## Homo sapiens DPEP3, Dipeptidase 3

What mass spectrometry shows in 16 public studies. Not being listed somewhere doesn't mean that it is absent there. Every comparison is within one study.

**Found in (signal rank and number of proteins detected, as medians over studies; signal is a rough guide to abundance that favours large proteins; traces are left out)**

• sperm	rank 530 of 3300 (8 studies, middle half 450 to 610)
• seminal plasma	rank 360 of 780 (1 study)
• semen	rank 480 of 1300 (2 studies, 260 to 710)
• testis	rank 1700 of 3900 (2 studies, 980 to 2300)
• monocyte-derived mature dendritic cells (Homo sapiens with Human alphaherpesvirus 2)	rank 1900 of 3900 (1 study)
• JeKo-1 cells	rank 2500 of 5500 (1 study)
• MM6 cells	rank 3800 of 5900 (1 study)
• MM1 cells	rank 4000 of 5900 (1 study)
• Mono-Mac-6 cells	rank 4100 of 6000 (1 study)
• induced pluripotent stem cells	rank 5000 of 7700 (1 study)

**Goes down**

• induced hepatocytes vs iPSCs, both control — induced hepatocytes differentiated from human iPSCs in culture vs human induced pluripotent stem cells — quantified only in iPSC control (n=5)
• CTL019 CAR-T cells (3 days) vs no CAR-T cells, non-targeting control — human JeKo-1 mantle cell lymphoma cells with CRISPR activation — 1.5-fold (n=3)
• Sertoli cell only syndrome vs obstructive azoospermia with normal spermatogenesis — formalin-fixed paraffin-embedded testis biopsies from men with azoospermia — 25-fold (n=9)
• Sertoli cell only syndrome vs hypospermatogenesis — formalin-fixed paraffin-embedded testis biopsies from men with azoospermia — 8.7-fold (n=9)